Title: Pex3 (Peroxisomal assembly protein PEX3), Drosophila melanogaster [Q9VUL8]

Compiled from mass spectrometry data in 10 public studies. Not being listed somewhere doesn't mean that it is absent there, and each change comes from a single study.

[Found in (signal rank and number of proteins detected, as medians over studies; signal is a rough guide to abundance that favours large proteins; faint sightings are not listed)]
  larva; #1800 of 5100 (2 studies, 1300 to 2200)
  prepupa; #2100 of 6900 (1 study)
  midgut; #1400 of 2400 (1 study)
  S2R+ cells; #2000 of 4200 (1 study)
  head; #2400 of 5800 (2 studies, 1800 to 2900)
  testis; #2700 of 5700 (1 study)

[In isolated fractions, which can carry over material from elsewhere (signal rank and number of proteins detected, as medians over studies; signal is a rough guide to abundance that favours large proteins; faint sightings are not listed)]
  Kc167 cells, nucleus; #520 of 3600 (1 study)
  S2 cells, lipid droplets; #720 of 4100 (1 study)

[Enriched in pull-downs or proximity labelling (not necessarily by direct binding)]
  streptavidin pull-downs of biotinylated proteins from flies with pan-neuronal expression of TurboID-Rab2 | active TurboID-Rab2 Q65L vs inactive TurboID-Rab2 S20N | 3.8-fold (n=4)